**Peptide chain release factor 1 (prfA), Yersinia pestis**

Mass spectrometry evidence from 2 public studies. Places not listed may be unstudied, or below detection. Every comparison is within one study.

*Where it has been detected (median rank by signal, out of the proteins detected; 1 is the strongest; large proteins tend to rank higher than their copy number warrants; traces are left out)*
• cultured cells  no. 690 of 1600 (1 study)
• flea proventriculus (Yersinia pestis with Xenopsylla cheopis)  no. 820 of 1300 (1 study)

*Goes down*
• Yersinia pestis KIM10+ grown in LB broth at 37 °C to mid-exponential phase; hdfR deletion vs wild type, grown at 37 °C: 1.7x (n=5)